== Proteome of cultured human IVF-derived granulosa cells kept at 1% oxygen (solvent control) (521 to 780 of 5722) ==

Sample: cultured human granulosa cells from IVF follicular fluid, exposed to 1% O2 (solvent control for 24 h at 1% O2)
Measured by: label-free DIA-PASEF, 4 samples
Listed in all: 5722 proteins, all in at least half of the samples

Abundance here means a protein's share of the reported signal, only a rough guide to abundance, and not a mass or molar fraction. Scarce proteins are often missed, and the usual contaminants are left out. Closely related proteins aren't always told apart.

FKBP3 (Peptidyl-prolyl cis-trans isomerase FKBP3): 360 ppm; GOLGB1 (Golgin subfamily B member 1): 360 ppm; CBR1 (Carbonyl reductase [NADPH] 1): 360 ppm; PHB2 (Prohibitin-2): 360 ppm; PSMA4 (Proteasome subunit alpha type-4): 360 ppm; NME1 (Nucleoside diphosphate kinase A): 360 ppm; EPDR1 (Mammalian ependymin-related protein 1): 360 ppm; MTDH (Protein LYRIC): 360 ppm; SEPTIN2 (Septin-2): 360 ppm; ANPEP (Aminopeptidase N): 360 ppm; SSB (Lupus La protein): 360 ppm.
DDT (D-dopachrome decarboxylase): 360 ppm; PFKL (ATP-dependent 6-phosphofructokinase, liver type): 360 ppm; PA2G4 (Proliferation-associated protein 2G4): 360 ppm; SNRNP70 (U1 small nuclear ribonucleoprotein 70 kDa): 360 ppm; EIF2S1 (Eukaryotic translation initiation factor 2 subunit 1): 360 ppm; CYCS (Cytochrome c): 360 ppm; RPL35A (Large ribosomal subunit protein eL33): 360 ppm; SRM (Spermidine synthase): 360 ppm; NACA (Nascent polypeptide-associated complex subunit alpha, muscle-specific form): 360 ppm; RPL35 (Large ribosomal subunit protein uL29): 350 ppm; GRAMD1B (Protein Aster-B): 350 ppm.
ARCN1 (Coatomer subunit delta): 350 ppm; AHCY (Adenosylhomocysteinase): 350 ppm; PDLIM5 (PDZ and LIM domain protein 5): 350 ppm; FKBP11 (Peptidyl-prolyl cis-trans isomerase FKBP11): 350 ppm; CIRBP (Cold-inducible RNA-binding protein): 350 ppm; S100A16 (Protein S100-A16): 350 ppm; CLTA (Clathrin light chain A): 350 ppm; U2AF2 (Splicing factor U2AF 65 kDa subunit): 350 ppm; GSTM3 (Glutathione S-transferase Mu 3): 350 ppm; STOM (Stomatin): 350 ppm; PSMA6 (Proteasome subunit alpha type-6): 340 ppm.
SF3B2 (Splicing factor 3B subunit 2): 340 ppm; ELAVL1 (ELAV-like protein 1): 340 ppm; GNAI3 (Guanine nucleotide-binding protein G(i) subunit alpha-3): 340 ppm; CAPNS1 (Calpain small subunit 1): 340 ppm; RRBP1 (Ribosome-binding protein 1): 340 ppm; SF3B3 (Splicing factor 3B subunit 3): 340 ppm; HNRNPUL2 (Heterogeneous nuclear ribonucleoprotein U-like protein 2): 340 ppm; ATP5PD (ATP synthase peripheral stalk subunit d, mitochondrial): 330 ppm; ERGIC1 (Endoplasmic reticulum-Golgi intermediate compartment protein 1): 330 ppm; MSMO1 (Methylsterol monooxygenase 1): 330 ppm; RPL10A (Large ribosomal subunit protein uL1): 330 ppm.
SEPTIN7 (Septin-7): 330 ppm; NPEPPS (Puromycin-sensitive aminopeptidase): 330 ppm; MOGS (Mannosyl-oligosaccharide glucosidase): 330 ppm; GDI1 (Rab GDP dissociation inhibitor alpha): 330 ppm; DDX3X (ATP-dependent RNA helicase DDX3X): 330 ppm; SEC11A (Signal peptidase complex catalytic subunit SEC11A): 330 ppm; COLGALT1 (Procollagen galactosyltransferase 1): 330 ppm; HMGB1 (High mobility group protein B1): 330 ppm; S100A9 (Protein S100-A9): 330 ppm; TECR (Very-long-chain enoyl-CoA reductase): 330 ppm; EIF4G1 (Eukaryotic translation initiation factor 4 gamma 1): 330 ppm.
CTSA (Lysosomal protective protein): 330 ppm; ANP32B (Acidic leucine-rich nuclear phosphoprotein 32 family member B): 330 ppm; EIF5A (Eukaryotic translation initiation factor 5A-1): 330 ppm; TES (Testin): 330 ppm; RALY (RNA-binding protein Raly): 320 ppm; MATR3 (Matrin-3): 320 ppm; IDI1 (Isopentenyl-diphosphate Delta-isomerase 1): 320 ppm; NOMO2 (BOS complex subunit NOMO2): 320 ppm; PSMD6 (26S proteasome non-ATPase regulatory subunit 6): 320 ppm; SEC61A1 (Protein transport protein Sec61 subunit alpha isoform 1): 320 ppm; EMD (Emerin): 320 ppm.
IPO5 (Importin-5): 320 ppm; NUDC (Nuclear migration protein nudC): 320 ppm; HNRNPUL1 (Heterogeneous nuclear ribonucleoprotein U-like protein 1): 320 ppm; TBCA (Tubulin-specific chaperone A): 320 ppm; RRAD (GTP-binding protein RAD): 320 ppm; ZYX (Zyxin): 320 ppm; TM9SF2 (Transmembrane 9 superfamily member 2): 320 ppm; SLC3A2 (Amino acid transporter heavy chain SLC3A2): 310 ppm; PTMS (Parathymosin): 310 ppm; NDUFV2 (NADH dehydrogenase [ubiquinone] flavoprotein 2, mitochondrial): 310 ppm; SLC39A14 (Metal cation symporter ZIP14): 310 ppm.
PAK2 (Serine/threonine-protein kinase PAK 2): 310 ppm; RUVBL2 (RuvB-like 2): 310 ppm; HK1 (Hexokinase-1): 310 ppm; RARS1 (Arginine--tRNA ligase, cytoplasmic): 310 ppm; NUDT5 (ADP-sugar pyrophosphatase): 310 ppm; ILF2 (Interleukin enhancer-binding factor 2): 310 ppm; C3 (Complement C3): 310 ppm; STRAP (Serine-threonine kinase receptor-associated protein): 310 ppm; UBE2M (NEDD8-conjugating enzyme Ubc12): 310 ppm; DHX30 (ATP-dependent RNA helicase DHX30): 310 ppm; PSMC5 (26S proteasome regulatory subunit 8): 310 ppm.
PSMD3 (26S proteasome non-ATPase regulatory subunit 3): 310 ppm; ERG28 (Ergosterol biosynthetic protein 28 homolog): 310 ppm; STT3B (Dolichyl-diphosphooligosaccharide--protein glycosyltransferase subunit STT3B): 310 ppm; SAFB2 (Scaffold attachment factor B2): 300 ppm; COX17 (Cytochrome c oxidase copper chaperone): 300 ppm; MANF (Mesencephalic astrocyte-derived neurotrophic factor): 300 ppm; MARCKSL1 (MARCKS-related protein): 300 ppm; HSD17B4 (Peroxisomal multifunctional enzyme type 2): 300 ppm; KTN1 (Kinectin): 300 ppm; PSMB1 (Proteasome subunit beta type-1): 300 ppm; FXR1 (RNA-binding protein FXR1): 300 ppm.
USO1 (General vesicular transport factor p115): 300 ppm; SLC25A1 (Tricarboxylate transport protein, mitochondrial): 300 ppm; DSTN (Destrin): 300 ppm; LONP1 (Lon protease homolog, mitochondrial): 300 ppm; UQCRFS1 (Cytochrome b-c1 complex subunit Rieske, mitochondrial): 300 ppm; NCLN (BOS complex subunit NCLN): 300 ppm; SNU13 (NHP2-like protein 1): 300 ppm; TMEM43 (Transmembrane protein 43): 300 ppm; PGM2 (Phosphopentomutase): 290 ppm; PLOD1 (Procollagen-lysine,2-oxoglutarate 5-dioxygenase 1): 290 ppm; OTUB1 (Ubiquitin thioesterase OTUB1): 290 ppm.
MARS1 (Methionine--tRNA ligase, cytoplasmic): 290 ppm; NUP93 (Nuclear pore complex protein Nup93): 290 ppm; RPS7 (Small ribosomal subunit protein eS7): 290 ppm; P3H2 (Prolyl 3-hydroxylase 2): 290 ppm; ETFB (Electron transfer flavoprotein subunit beta): 290 ppm; CCT7 (T-complex protein 1 subunit eta): 290 ppm; EIF4A3 (Eukaryotic initiation factor 4A-III): 290 ppm; AADAC (Arylacetamide deacetylase): 290 ppm; TM9SF3 (Transmembrane 9 superfamily member 3): 290 ppm; SEC31A (Protein transport protein Sec31A): 290 ppm; MAP2K2 (Dual specificity mitogen-activated protein kinase kinase 2): 290 ppm.
DYNC1H1 (Cytoplasmic dynein 1 heavy chain 1): 290 ppm; GPX1 (Glutathione peroxidase 1): 290 ppm; SAR1A (Small COPII coat GTPase SAR1A): 290 ppm; PPP2R1A (Serine/threonine-protein phosphatase 2A 65 kDa regulatory subunit A alpha isoform): 290 ppm; IMMT (MICOS complex subunit MIC60): 290 ppm; DAZAP1 (DAZ-associated protein 1): 290 ppm; SERBP1 (SERPINE1 mRNA-binding protein 1): 290 ppm; DDB1 (DNA damage-binding protein 1): 290 ppm; PGRMC2 (Membrane-associated progesterone receptor component 2): 290 ppm; ACAT1 (Acetyl-CoA acetyltransferase, mitochondrial): 280 ppm; CTSZ (Cathepsin Z): 280 ppm.
CNBP (CCHC-type zinc finger nucleic acid binding protein): 280 ppm; ETF1 (Eukaryotic peptide chain release factor subunit 1): 280 ppm; UQCRC2 (Cytochrome b-c1 complex subunit 2, mitochondrial): 280 ppm; ARL3 (ADP-ribosylation factor-like protein 3): 280 ppm; UBQLN4 (Ubiquilin-4): 280 ppm; COX5A (Cytochrome c oxidase subunit 5A, mitochondrial): 280 ppm; TOP1 (DNA topoisomerase 1): 280 ppm; LARS1 (Leucine--tRNA ligase, cytoplasmic): 280 ppm; AIMP2 (Aminoacyl tRNA synthase complex-interacting multifunctional protein 2): 280 ppm; ALCAM (CD166 antigen): 280 ppm; ACAA2 (3-ketoacyl-CoA thiolase, mitochondrial): 280 ppm.
HSD17B10 (3-hydroxyacyl-CoA dehydrogenase type-2): 280 ppm; TMED7 (Transmembrane emp24 domain-containing protein 7): 280 ppm; TM9SF4 (Transmembrane 9 superfamily member 4): 280 ppm; PSMD7 (26S proteasome non-ATPase regulatory subunit 7): 280 ppm; API5 (Apoptosis inhibitor 5): 280 ppm; PSMD14 (26S proteasome non-ATPase regulatory subunit 14): 280 ppm; NUCB1 (Nucleobindin-1): 280 ppm; FUNDC2 (FUN14 domain-containing protein 2): 280 ppm; HDAC1 (Histone deacetylase 1): 280 ppm; ATP5F1C (ATP synthase F(1) complex subunit gamma, mitochondrial): 280 ppm; GLUL (Glutamine synthetase): 280 ppm.
PSMA3 (Proteasome subunit alpha type-3): 280 ppm; ARL6IP1 (ADP-ribosylation factor-like protein 6-interacting protein 1): 280 ppm; COL5A2 (Collagen alpha-2(V) chain): 280 ppm; RDH11 (Retinol dehydrogenase 11): 270 ppm; HPRT1 (Hypoxanthine-guanine phosphoribosyltransferase): 270 ppm; TGM2 (Protein-glutamine gamma-glutamyltransferase 2): 270 ppm; ARF6 (ADP-ribosylation factor 6): 270 ppm; TPD52L2 (Tumor protein D54): 270 ppm; RPL36 (Large ribosomal subunit protein eL36): 270 ppm; ACTR2 (Actin-related protein 2): 270 ppm; HSD17B12 (Very-long-chain 3-oxoacyl-CoA reductase): 270 ppm.
RPS18 (Small ribosomal subunit protein uS13): 270 ppm; TM7SF2 (Delta(14)-sterol reductase TM7SF2): 270 ppm; TARS1 (Threonine--tRNA ligase 1, cytoplasmic): 270 ppm; KIF5B (Kinesin-1 heavy chain): 270 ppm; GOT1 (Aspartate aminotransferase, cytoplasmic): 270 ppm; ACO1 (Cytoplasmic aconitate hydratase): 270 ppm; TARDBP (TAR DNA-binding protein 43): 270 ppm; S100A14 (Protein S100-A14): 270 ppm; CCT5 (T-complex protein 1 subunit epsilon): 270 ppm; LMCD1 (LIM and cysteine-rich domains protein 1): 270 ppm; UQCRC1 (Cytochrome b-c1 complex subunit 1, mitochondrial): 270 ppm.
NHERF1 (Na(+)/H(+) exchange regulatory cofactor NHE-RF1): 270 ppm; ECE1 (Endothelin-converting enzyme 1): 270 ppm; EIF3B (Eukaryotic translation initiation factor 3 subunit B): 270 ppm; SSBP1 (Single-stranded DNA-binding protein, mitochondrial): 270 ppm; NSFL1C (NSFL1 cofactor p47): 270 ppm; ATIC (Bifunctional purine biosynthesis protein ATIC): 270 ppm; PPP1CB (Serine/threonine-protein phosphatase PP1-beta catalytic subunit): 260 ppm; DCTN2 (Dynactin subunit 2): 260 ppm; MAT2B (Methionine adenosyltransferase 2 subunit beta): 260 ppm; PDHA1 (Pyruvate dehydrogenase E1 component subunit alpha, somatic form, mitochondrial): 260 ppm; TMED4 (Transmembrane emp24 domain-containing protein 4): 260 ppm.
LSS (Lanosterol synthase): 260 ppm; ANP32A (Acidic leucine-rich nuclear phosphoprotein 32 family member A): 260 ppm; PPP2CA (Serine/threonine-protein phosphatase 2A catalytic subunit alpha isoform): 260 ppm; PRKAR2B (cAMP-dependent protein kinase type II-beta regulatory subunit): 260 ppm; RAB31 (Ras-related protein Rab-31): 260 ppm; SRRM2 (Serine/arginine repetitive matrix protein 2): 260 ppm; PAFAH1B1 (Platelet-activating factor acetylhydrolase IB subunit beta): 260 ppm; ATP6V1B2 (V-type proton ATPase subunit B, brain isoform): 260 ppm; CHMP4B (Charged multivesicular body protein 4b): 260 ppm; PAFAH1B2 (Platelet-activating factor acetylhydrolase IB subunit alpha2): 260 ppm; RAB35 (Ras-related protein Rab-35): 260 ppm.
EIF3F (Eukaryotic translation initiation factor 3 subunit F): 260 ppm; EIF4B (Eukaryotic translation initiation factor 4B): 260 ppm; AP1B1 (AP-1 complex subunit beta-1): 260 ppm; ATP1B3 (Sodium/potassium-transporting ATPase subunit beta-3): 260 ppm; PABPC4 (Polyadenylate-binding protein 4): 260 ppm; FKBP5 (Peptidyl-prolyl cis-trans isomerase FKBP5): 260 ppm; TJP1 (Tight junction protein 1): 260 ppm; CISD2 (CDGSH iron-sulfur domain-containing protein 2): 250 ppm; ME2 (NAD-dependent malic enzyme, mitochondrial): 250 ppm; PSMD11 (26S proteasome non-ATPase regulatory subunit 11): 250 ppm; HUWE1 (E3 ubiquitin-protein ligase HUWE1): 250 ppm.
EIF5 (Eukaryotic translation initiation factor 5): 250 ppm; IPO7 (Importin-7): 250 ppm; ESD (S-formylglutathione hydrolase): 250 ppm; GMPS (GMP synthase [glutamine-hydrolyzing]): 250 ppm; ELOC (Elongin-C): 250 ppm; IGF2R (Cation-independent mannose-6-phosphate receptor): 250 ppm; ATP5F1D (ATP synthase F(1) complex subunit delta, mitochondrial): 250 ppm; COL4A2 (Collagen alpha-2(IV) chain): 250 ppm; NRAS (GTPase NRas): 250 ppm; ITGA2 (Integrin alpha-2): 250 ppm; TST (Thiosulfate sulfurtransferase): 250 ppm.
RSL1D1 (Ribosomal L1 domain-containing protein 1): 250 ppm; TUBB4A (Tubulin beta-4A chain): 250 ppm; HEXB (Beta-hexosaminidase subunit beta): 250 ppm; SAMHD1 (Deoxynucleoside triphosphate triphosphohydrolase SAMHD1): 250 ppm; SEC24C (Protein transport protein Sec24C): 250 ppm; VPS35 (Vacuolar protein sorting-associated protein 35): 250 ppm; PACSIN2 (Protein kinase C and casein kinase substrate in neurons protein 2): 250 ppm; CDC37 (Hsp90 co-chaperone Cdc37): 250 ppm; CARHSP1 (Calcium-regulated heat-stable protein 1): 240 ppm; CLTB (Clathrin light chain B): 240 ppm; ARPC1A (Actin-related protein 2/3 complex subunit 1A): 240 ppm.
MTHFD1 (C-1-tetrahydrofolate synthase, cytoplasmic): 240 ppm; ACTN1 (Alpha-actinin-1): 240 ppm; RPS17 (Small ribosomal subunit protein eS17): 240 ppm; SDHA (Succinate dehydrogenase [ubiquinone] flavoprotein subunit, mitochondrial): 240 ppm; CBX3 (Chromobox protein homolog 3): 240 ppm; FKBP10 (Peptidyl-prolyl cis-trans isomerase FKBP10): 240 ppm; PSPC1 (Paraspeckle component 1): 240 ppm; MYL9 (Myosin regulatory light polypeptide 9): 240 ppm; PSMD13 (26S proteasome non-ATPase regulatory subunit 13): 240 ppm; SFXN1 (Sideroflexin-1): 240 ppm; DYNC1I2 (Cytoplasmic dynein 1 intermediate chain 2): 240 ppm.
SNRPA1 (U2 small nuclear ribonucleoprotein A'): 240 ppm; LYPLA1 (Acyl-protein thioesterase 1): 240 ppm; EEF1E1 (Eukaryotic translation elongation factor 1 epsilon-1): 240 ppm; GLUD1 (Glutamate dehydrogenase 1, mitochondrial): 240 ppm; OGDH (2-oxoglutarate dehydrogenase complex component E1): 240 ppm; GNA11 (Guanine nucleotide-binding protein subunit alpha-11): 240 ppm; OLA1 (Obg-like ATPase 1): 240 ppm; SH3BGRL (Adapter SH3BGRL): 240 ppm; LRPPRC (Leucine-rich PPR motif-containing protein, mitochondrial): 240 ppm; RPS3A (Small ribosomal subunit protein eS1): 240 ppm; PSMC6 (26S proteasome regulatory subunit 10B): 240 ppm.
GFPT2 (Glutamine--fructose-6-phosphate aminotransferase [isomerizing] 2): 240 ppm; RANBP1 (Ran-specific GTPase-activating protein): 240 ppm; RAB5B (Ras-related protein Rab-5B): 240 ppm; MVD (Diphosphomevalonate decarboxylase): 230 ppm; CLIC4 (Chloride intracellular channel protein 4): 230 ppm; IKBIP (Inhibitor of nuclear factor kappa-B kinase-interacting protein): 230 ppm; YBX3 (Y-box-binding protein 3): 230 ppm.